## Toxoplasma gondii TGGT1_320110, proliferating cell nuclear antigen PCNA2

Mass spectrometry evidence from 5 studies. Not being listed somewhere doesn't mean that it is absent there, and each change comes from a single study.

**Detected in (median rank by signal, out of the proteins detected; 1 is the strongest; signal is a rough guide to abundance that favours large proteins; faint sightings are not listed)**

* tachyzoites  rank 1200 of 4400 (3 studies, 1100 to 1400)
* cultured cells  rank 1400 of 2600 (1 study)

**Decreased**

* iron depletion (deferoxamine) vs control [Toxoplasma gondii GT1 tachyzoites purified from infected human foreskin fibroblast cultures]: 2.2x (n=3)
* 1% oxygen vs 21% oxygen, in parasites with wild-type TgPRO [Toxoplasma gondii tachyzoites (RH dKU80 background) complemented with TgPRO, grown in human fibroblasts and isolated]: 1.3x (n=3)